## PA2562 (RcnB family protein), Pseudomonas aeruginosa [Q9I0S3]

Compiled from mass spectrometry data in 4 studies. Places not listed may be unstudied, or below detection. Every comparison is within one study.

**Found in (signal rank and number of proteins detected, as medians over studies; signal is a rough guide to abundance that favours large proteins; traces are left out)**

cultured cells (Pseudomonas aeruginosa with Pseudomonas phage WCHPA-P1) — no. 1400 of 3400 (1 study)
cultured cells (Pseudomonas aeruginosa with Pseudomonas phage phiKZ) — no. 1400 of 3300 (1 study)

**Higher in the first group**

hydrogen peroxide (2 h) vs untreated 2 h control, in Pseudomonas aeruginosa clinical isolate LESB58 grown in cation-adjusted Mueller-Hinton broth: 3.6x (n=4)
carbenicillin (4 h) vs untreated 4 h control, in Pseudomonas aeruginosa clinical isolate LESB58 grown in cation-adjusted Mueller-Hinton broth: 1.9x (n=4)
10 µM D3 vs DMSO, in Pseudomonas aeruginosa PAO1 cells: 4.1x (n=4)